Proteome of Saccharomyces cerevisiae BY4741 grown on oleate versus glucose (rows 1–240 of 960)

Haploid yeast (strain BY4741) was pregrown on low glucose and then shifted for 16 hours either to medium with oleic acid as sole carbon source or to medium with 2% glucose. Oleate can only be broken down by beta-oxidation, which in yeast takes place exclusively in peroxisomes, so oleate strongly induces peroxisome proliferation; glucose instead represses respiratory and gluconeogenic genes. Whole-cell proteins were compared by label-free mass spectrometry.

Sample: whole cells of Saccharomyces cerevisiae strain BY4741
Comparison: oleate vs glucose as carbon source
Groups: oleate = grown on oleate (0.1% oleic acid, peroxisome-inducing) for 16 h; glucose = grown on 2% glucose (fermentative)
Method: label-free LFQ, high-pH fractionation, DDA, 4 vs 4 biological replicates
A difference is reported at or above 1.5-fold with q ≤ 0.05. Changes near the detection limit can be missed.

Of 4186 proteins tested, 551 were higher and 409 lower in “oleate” than in “glucose”.

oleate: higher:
Citrate synthase 3, mitochondrial (CIT3): 2200×, 4/4 agree; Peroxisomal membrane protein LPX1 (LPX1): 880×, 4/4 agree; Fructose-1,6-bisphosphatase (FBP1): 520×, 4/4 agree; Acyl-coenzyme A oxidase (POX1): 350×, 4/4 agree; Peroxisomal catalase A (CTA1): 280×, 4/4 agree; Mitochondrial carnitine carrier (CRC1): 270×, 4/4 agree; Mitochondrial 2-methylisocitrate lyase ICL2 (ICL2): 240×, 4/4 agree; Putative mitochondrial carnitine O-acetyltransferase (YAT1): 180×, 4/4 agree; Phosphoenolpyruvate carboxykinase (ATP) (PCK1): 150×, 4/4 agree; Peroxisomal hydratase-dehydrogenase-epimerase (FOX2): 130×, 4/4 agree; Carboxylic acid transporter protein homolog (JEN1): 120×, 4/4 agree; Alcohol dehydrogenase 2 (ADH2): 100×, 4/4 agree.
Acetyl-coenzyme A synthetase 1 (ACS1): 82×, 4/4 agree; Transaminated amino acid decarboxylase (ARO10): 77×, 4/4 agree; Long-chain-fatty-acid--CoA ligase 2 (FAA2): 66×, 4/4 agree; Isocitrate lyase (ICL1): 64×, 4/4 agree; Stationary phase gene 1 protein (SPG1): 55×, 4/4 agree; Phosphate metabolism protein 7 (PHM7): 54×, 4/4 agree; Carnitine O-acetyltransferase YAT2 (YAT2): 52×, 4/4 agree; Probable 2-methylcitrate dehydratase (PDH1): 51×, 4/4 agree; Succinate/fumarate mitochondrial transporter (SFC1): 49×, 4/4 agree; Putative 2-hydroxyacid dehydrogenase YPL113C (YPL113C): 39×, 4/4 agree; Autophagy-related protein 34 (ATG34): 37×, 4/4 agree; Peroxisomal 2,4-dienoyl-CoA reductase SPS19 [(3E)-enoyl-CoA-producing] (SPS19): 36×, 4/4 agree.
Stationary phase protein 4 (SPG4): 29×, 4/4 agree; 3,2-trans-enoyl-CoA isomerase (ECI1): 28×, 4/4 agree; Malate dehydrogenase, cytoplasmic (MDH2): 27×, 4/4 agree; Malate synthase 1 (MLS1): 27×, 4/4 agree; Mitochondrial translation optimization protein 1 (MTO1): 25×, 4/4 agree; Autophagy-related protein 39 (ATG39): 20×, 4/4 agree; General amino-acid permease GAP1 (GAP1): 18×, 4/4 agree; Isocitrate dehydrogenase [NADP] cytoplasmic (IDP2): 18×, 4/4 agree; Sporulation protein 24 (SPO24): 18×, 4/4 agree; Carnitine O-acetyltransferase, mitochondrial (CAT2): 17×, 4/4 agree; Citrate synthase, peroxisomal (CIT2): 16×, 4/4 agree; ATP-dependent permease PDR10 (PDR10): 15×, 4/4 agree.
Arrestin-related trafficking adapter 3 (ALY2): 14×, 4/4 agree; Peroxisomal membrane protein PMP27 (PEX11): 14×, 4/4 agree; 3-ketoacyl-CoA thiolase, peroxisomal (POT1): 13×, 4/4 agree; Oligo-1,6-glucosidase IMA2 (IMA2): 13×, 4/4 agree; Glycerol kinase (GUT1): 12×, 4/4 agree; Peroxisomal adenine nucleotide transporter 1 (ANT1): 9.6×, 4/4 agree; NAD-specific glutamate dehydrogenase (GDH2): 9.4×, 4/4 agree; Mitochondrial 2-oxodicarboxylate carrier 1 (ODC1): 8.6×, 4/4 agree; Ubiquitin carboxyl-terminal hydrolase 16 (UBP16): 8.2×, 4/4 agree; Uncharacterized protein YMR206W (YMR206W): 8.1×, 4/4 agree; Inactive alanine aminotransferase (ALT2): 8.1×, 4/4 agree; Cytochrome c isoform 1 (CYC1): 7.5×, 4/4 agree.
Acetyl-CoA hydrolase (ACH1): 7.1×, 4/4 agree; Mitochondrial pyruvate carrier 3 (MPC3): 6.9×, 4/4 agree; High-affinity glutamine permease (GNP1): 6.8×, 4/4 agree; Halotolerance protein 9 (HAL9): 6.6×, 4/4 agree; Peroxisomal membrane protein PEX17 (PEX17): 6.4×, 4/4 agree; Meiotic activator RIM4 (RIM4): 6.4×, 4/4 agree; Isocitrate dehydrogenase [NADP] (IDP3): 6.3×, 4/4 agree; G protein-coupled receptor GPR1 (GPR1): 6.3×, 4/4 agree; ABC1 family protein YPL109C, mitochondrial (YPL109C): 5.8×, 4/4 agree; Probable pyridoxal 5'-phosphate synthase subunit SNZ2 (SNZ2/SNZ3): 5.7×, 4/4 agree; BEM1-interacting protein 1 (BOI1): 5.7×, 4/4 agree; Translation machinery-associated protein 10 (TMA10): 5.6×, 4/4 agree.
Alcohol dehydrogenase 5 (ADH5): 5.5×, 4/4 agree; External NADH-ubiquinone oxidoreductase 2, mitochondrial (NDE2): 5.5×, 4/4 agree; Zinc finger protein GIS2 (GIS2): 5.4×, 4/4 agree; Peroxisomal acyl-coenzyme A thioester hydrolase 1 (TES1): 5.4×, 4/4 agree; Phosphatidylinositol 4-phosphate 5-kinase MSS4 (MSS4): 5.3×, 4/4 agree; DNA-directed RNA polymerase, mitochondrial (RPO41): 5.2×, 4/4 agree; Succinate dehydrogenase [ubiquinone] flavoprotein subunit 2, mitochondrial (YJL045W): 5×, 4/4 agree; Protein GAL3 (GAL3): 4.8×, 4/4 agree; Squalene epoxidase ERG1 (ERG1): 4.8×, 4/4 agree; Nitrogen network kinase 1 (NNK1): 4.5×, 4/4 agree; Alanine--glyoxylate aminotransferase 1 (AGX1): 4.5×, 4/4 agree; Aromatic amino acid aminotransferase 2 (ARO9): 4.4×, 4/4 agree.
Succinate dehydrogenase [ubiquinone] iron-sulfur subunit, mitochondrial (SDH2): 4.3×, 4/4 agree; Succinate dehydrogenase [ubiquinone] cytochrome b subunit, mitochondrial (SDH3): 4.2×, 4/4 agree; Mitochondrial pyruvate carrier 1 (MPC1): 4.2×, 4/4 agree; Zinc finger protein YPR022C (YPR022C): 4×, 4/4 agree.

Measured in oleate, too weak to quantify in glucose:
Formate dehydrogenase 1 (FDH1/FDH2): 4/4 replicates; Accumulation of dyads protein 2 (ADY2): 4/4 replicates; Respiratory growth induced protein 2 (RGI2): 4/4 replicates; Ammonia transport outward protein 2 (ATO2): 4/4 replicates; Uncharacterized protein YKL187C (YKL187C): 4/4 replicates; Delta(3,5)-Delta(2,4)-dienoyl-CoA isomerase (DCI1): 4/4 replicates; Proline-specific permease (PUT4): 4/4 replicates; Valine/tyrosine/tryptophan amino-acid permease 1 (TAT1): 4/4 replicates; Peroxisomal long-chain fatty acid import protein 1 (PXA2): 4/4 replicates; Dicarboxylic amino acid permease (DIP5): 4/4 replicates; Zinc finger protein YGR067C (YGR067C): 4/4 replicates; Regulator of rDNA transcription protein 6 (RRT6): 4/4 replicates; Sodium/potassium exporting P-type ATPase 1 (ENA1/ENA2/ENA5): 4/4 replicates; ATPase expression protein 3 (AEP3): 4/4 replicates; Mitochondrial MYO2 receptor-related protein 1 (MMR1): 4/4 replicates; Ammonia transport outward protein 3 (ATO3): 4/4 replicates; Allantoicase (DAL2): 4/4 replicates; Peroxisomal membrane protein PEX18 (PEX18): 4/4 replicates; ATP-dependent RNA helicase SUV3, mitochondrial (SUV3): 4/4 replicates; Meiotic plaque component protein 54 (MPC54): 4/4 replicates; Protein SIP4 (SIP4): 4/4 replicates; Ribonuclease H2 subunit A (RNH201): 4/4 replicates; Peroxisomal membrane protein PEX28 (PEX28): 4/4 replicates; Serine/threonine-protein kinase PRR2 (PRR2): 4/4 replicates; Meiotic recombination protein DMC1 (DMC1): 4/4 replicates; Peroxisomal membrane protein PEX13 (PEX13): 4/4 replicates; General amino acid permease AGP2 (AGP2): 4/4 replicates.
Protein SUE1, mitochondrial (SUE1): 4/4 replicates; Protein SOM1, mitochondrial (SOM1): 4/4 replicates; Putative COX1/OXI3 intron 1 protein (AI1): 4/4 replicates; Heme-binding protein HMX1 (HMX1): 4/4 replicates; COX3 mRNA-specific translational activator PET494 (PET494): 4/4 replicates; Homeobox protein TOS8 (TOS8): 4/4 replicates; Post-transcriptional regulator MKT1 (MKT1): 4/4 replicates; Nucleus export protein BRL1 (BRL1): 4/4 replicates; Uncharacterized hydrolase YNR064C (YNR064C): 4/4 replicates; Quinidine resistance protein 3 (QDR3): 4/4 replicates; Uncharacterized protein YML119W (YML119W): 4/4 replicates; Sister chromatid cohesion protein 1 (MCD1): 4/4 replicates; Mannosyl phosphorylinositol ceramide synthase regulatory protein CSG2 (CSG2): 4/4 replicates; Ribonuclease P protein subunit RPR2 (RPR2): 4/4 replicates; ATP-dependent helicase SGS1 (SGS1): 4/4 replicates; BNI1-related protein 1 (BNR1): 4/4 replicates; Glucose starvation modulator protein 1 (GSM1): 4/4 replicates; Basic amino-acid permease (ALP1): 4/4 replicates; Crossover junction endonuclease MUS81 (MUS81): 4/4 replicates.

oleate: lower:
Uroporphyrinogen-III C-methyltransferase (MET1): 86×, 4/4 agree; Alcohol dehydrogenase 4 (ADH4): 70×, 4/4 agree; Homoserine O-acetyltransferase (MET2): 30×, 3/3 agree; Uncharacterized protein YJL133C-A (YJL133C-A): 30×, 2/2 agree; Low specificity L-threonine aldolase (GLY1): 28×, 4/4 agree; Uncharacterized membrane protein YDL218W (YDL218W): 21×, 4/4 agree; Pyruvate decarboxylase isozyme 2 (PDC5): 20×, 3/3 agree; Glutathione S-transferase 2 (GTT2): 18×, 2/2 agree; Sulfate adenylyltransferase (MET3): 15×, 4/4 agree; Pyruvate decarboxylase isozyme 3 (PDC6): 13×, 4/4 agree; Tricarboxylate transport protein (CTP1): 13×, 4/4 agree; Adenylyl-sulfate kinase (MET14): 12×, 4/4 agree; Dethiobiotin synthetase (BIO4): 12×, 3/3 agree; Cystathionine beta-lyase (STR3): 11×, 4/4 agree; NADPH-dependent aldehyde reductase ARI1 (ARI1): 10×, 4/4 agree.
Aquaglycerol porin AQY3 (AQY3): 10×, 2/2 agree; Saccharopine dehydrogenase [NADP(+), L-glutamate-forming] (LYS9): 10×, 4/4 agree; DNA repair protein RAD16 (RAD16): 9.4×, 3/3 agree; Siroheme biosynthesis protein MET8 (MET8): 8.9×, 4/4 agree; Protein YRO2 (YRO2): 8.9×, 4/4 agree; Respiration factor 2 (RSF2): 8.5×, 4/4 agree; Quinidine resistance protein 2 (QDR2): 7×, 3/3 agree; Sulfite reductase [NADPH] flavoprotein component (MET10): 6.9×, 4/4 agree; Probable secreted beta-glucosidase SIM1 (SIM1): 6.9×, 3/3 agree; Protein MRH1 (MRH1): 5.9×, 4/4 agree; Probable family 17 glucosidase SCW10 (SCW10): 5.7×, 4/4 agree; NADP-specific glutamate dehydrogenase 1 (GDH1): 5.4×, 4/4 agree; Glycerol-1-phosphate phosphohydrolase 2 (GPP2): 5.4×, 4/4 agree; Homocysteine/cysteine synthase (HSU1): 5.3×, 4/4 agree; Sulfite reductase [NADPH] subunit beta (MET5): 5.2×, 4/4 agree.
Glutamate--cysteine ligase (GSH1): 4.9×, 4/4 agree; Uncharacterized protein YHR033W (YHR033W): 4.7×, 4/4 agree; Protein SNQ2 (SNQ2): 4.7×, 4/4 agree; ATP-dependent permease PDR12 (PDR12): 4.6×, 4/4 agree; Protein EGT2 (EGT2): 4.6×, 2/2 agree; Uncharacterized oxidoreductase YJR096W (YJR096W): 4.5×, 4/4 agree; NADPH dehydrogenase 3 (OYE3): 4.4×, 4/4 agree; Serine/threonine-protein kinase PSK2 (PSK2): 4.3×, 4/4 agree; Probable secreted beta-glucosidase UTH1 (UTH1): 4.2×, 4/4 agree; NADPH-dependent methylglyoxal reductase GRE2 (GRE2): 4.2×, 4/4 agree; Repressor ROX1 (ROX1): 4.2×, 4/4 agree; Homocysteine/cysteine synthase (MET17): 4.1×, 4/4 agree; Glucan 1,3-beta-glucosidase 2 (EXG2): 4×, 4/4 agree; Protein ZPS1 (ZPS1): 4×, 4/4 agree; Putative aryl-alcohol dehydrogenase AAD16 (AAD16): 4×, 3/3 agree.
Cystathionine gamma-lyase (CYS3): 3.9×, 4/4 agree; UPF0659 protein YMR090W (YMR090W): 3.9×, 4/4 agree; Protein SST2 (SST2): 3.9×, 2/2 agree; Probable kynurenine--oxoglutarate transaminase BNA3 (BNA3): 3.9×, 4/4 agree; Uncharacterized transporter YBR287W (YBR287W): 3.8×, 4/4 agree; ATP-dependent DNA helicase II subunit 1 (YKU70): 3.8×, 4/4 agree; 30 kDa heat shock protein (HSP30): 3.7×, 4/4 agree; Uncharacterized protein YDL129W (YDL129W): 3.7×, 3/3 agree; Aldehyde dehydrogenase [NAD(P)+] 2 (ALD3): 3.7×, 4/4 agree; Glutaredoxin-8 (GRX8): 3.7×, 4/4 agree; S-adenosylmethionine permease SAM3 (SAM3): 3.6×, 4/4 agree; Leu/Val/Ile amino-acid permease (BAP2): 3.6×, 4/4 agree; Thiol-specific monooxygenase (FMO1): 3.5×, 4/4 agree; Zinc finger protein STP3 (STP3): 3.5×, 4/4 agree; Activator of SKN7 protein 10 (ASK10): 3.4×, 4/4 agree.
Homoaconitase, mitochondrial (LYS4): 3.4×, 4/4 agree; Heat shock protein SSA4 (SSA4): 3.4×, 4/4 agree; Protein BOP3 (BOP3): 3.3×, 3/3 agree; Enolase-related protein 3 (ERR3): 3.3×, 4/4 agree; Uncharacterized trans-sulfuration enzyme YHR112C (YHR112C): 3.2×, 4/4 agree; Uncharacterized protein YJL016W (YJL016W): 3.2×, 4/4 agree; Glyceraldehyde-3-phosphate dehydrogenase 1 (TDH1): 3.1×, 4/4 agree; Carboxypeptidase Y inhibitor (TFS1): 3.1×, 4/4 agree; Endoplasmic oxidoreductin-1 (ERO1): 3.1×, 4/4 agree; Uncharacterized protein YPL245W (YPL245W): 3.1×, 4/4 agree; Putative nitroreductase HBN1 (HBN1): 3×, 4/4 agree; Homocitrate dehydratase, mitochondrial (ACO2): 3×, 4/4 agree; Glycerol-1-phosphate phosphohydrolase 1 (GPP1): 3×, 4/4 agree; Broad-specificity phosphatase YOR283W (YOR283W): 2.9×, 4/4 agree; 3'(2'),5'-bisphosphate nucleotidase (MET22): 2.8×, 4/4 agree.
Sporulation-specific wall maturation protein (SPS100): 2.8×, 4/4 agree.

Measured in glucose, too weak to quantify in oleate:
Dihydroxyacetone kinase 2 (DAK2): 4/4 replicates; Phosphoadenosine phosphosulfate reductase (MET16): 4/4 replicates; Glutathione S-transferase omega-like 1 (GTO1): 4/4 replicates; Low-affinity glucose transporter HXT4 (HXT4): 4/4 replicates; Uncharacterized protein YOR389W (YOR389W/YPL277C): 4/4 replicates; Uncharacterized protein YLL056C (YLL056C): 4/4 replicates; Polyamine transporter 2 (TPO2): 4/4 replicates; Protein phosphatase type 2A regulatory subunit RTS3 (RTS3): 4/4 replicates; Zinc finger protein STP4 (STP4): 4/4 replicates; Carbamoyl phosphate synthase arginine-specific small chain (CPA1): 4/4 replicates; Y' element ATP-dependent helicase YIL177C (YIL177C/YJL225C/YML133C/…): 4/4 replicates; Protein PRY2 (PRY2): 4/4 replicates; Low-affinity glucose transporter HXT1 (HXT1): 4/4 replicates; Zinc finger transcription factor YRM1 (YRM1): 4/4 replicates; Uncharacterized oxidoreductase YKL071W (YKL071W): 4/4 replicates; Uncharacterized protein YJR154W (YJR154W): 4/4 replicates; Protein arginine methyltransferase NDUFAF7 homolog, mitochondrial (YKL162C): 4/4 replicates; Aspartic proteinase yapsin-3 (YPS3): 4/4 replicates; Zinc finger protein MSN4 (MSN4): 4/4 replicates; Galactose transporter (GAL2): 4/4 replicates; BTB/POZ domain-containing protein YLR108C (YLR108C): 4/4 replicates; Transcription factor STP2 (STP2): 4/4 replicates.
Manganese transporter SMF1 (SMF1): 4/4 replicates; General control transcription factor GCN4 (GCN4): 4/4 replicates; Cell wall mannoprotein PIR3 (PIR3): 4/4 replicates; Biogenesis of lysosome-related organelles complex 1 subunit VAB2 (VAB2): 4/4 replicates; Golgi apyrase (YND1): 4/4 replicates; DNA damage checkpoint protein LCD1 (LCD1): 4/4 replicates; Protein-toxin resistance protein KTD1 (KTD1): 4/4 replicates; Serine/threonine-protein kinase VHS1 (VHS1): 4/4 replicates; Cold sensitive U2 snRNA suppressor 2 (CUS2): 4/4 replicates; Acyl-CoA desaturase 1 (OLE1): 4/4 replicates; Homeobox protein CUP9 (CUP9): 4/4 replicates; Autophagy-related protein 17 (ATG17): 4/4 replicates; Alkyl/aryl-sulfatase BDS1 (BDS1): 4/4 replicates; Inorganic phosphate transporter PHO84 (PHO84): 4/4 replicates; Nuclear rim protein 1 (NUR1): 4/4 replicates; Probable amidase (AMD2): 4/4 replicates; Protein FAF1 (FAF1): 4/4 replicates; SPS-sensor serine protease component SSY5 (SSY5): 4/4 replicates; SPS-sensor component PTR3 (PTR3): 4/4 replicates; Regulator of rDNA transcription protein 14 (RRT14): 4/4 replicates.

Peroxisomal beta-oxidation enzymes (POX1, FOX2, SPS19, ECI1, catalase CTA1), the glyoxylate cycle (ICL1, MLS1, MDH2), carnitine shuttle components (YAT1, YAT2, CRC1) and gluconeogenic enzymes (FBP1, PCK1) rise sharply on oleate. Because the oleate medium lacks glucose, part of this reflects relief from glucose repression (for example ADH2, JEN1, ACS1) rather than oleate itself. On the glucose side, sulfur assimilation and methionine biosynthesis enzymes (MET1, MET2, MET3, MET14, STR3) and the pyruvate decarboxylases PDC5 and PDC6 are higher, and the low-affinity glucose transporters HXT1 and HXT4 were not detected in oleate-grown cells.